# NP_001302707.1 (PDZ and LIM domain protein 1) in Sus scrofa

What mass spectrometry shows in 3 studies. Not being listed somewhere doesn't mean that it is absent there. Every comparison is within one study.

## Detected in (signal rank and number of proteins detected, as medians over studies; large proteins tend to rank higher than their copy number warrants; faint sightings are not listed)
* heart; no. 260 of 1300 (2 studies, 170 to 360)
* muscle satellite cells; no. 760 of 2700 (1 study)
* skeletal muscle; no. 660 of 1800 (2 studies, 610 to 710)
* skeletal muscle (upper arm); no. 800 of 1600 (1 study)
* skeletal muscle (thigh); no. 840 of 1700 (1 study)